== FA 7:1;DC ==

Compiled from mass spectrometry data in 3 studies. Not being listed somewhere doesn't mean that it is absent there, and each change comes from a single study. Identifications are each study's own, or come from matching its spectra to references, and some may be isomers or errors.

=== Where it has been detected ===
  blood plasma (Mus musculus): 2 studies
  blood plasma (Homo sapiens): 1 study
  blood serum (Homo sapiens): 1 study
  blood serum (Homo sapiens with Plasmodium falciparum): 1 study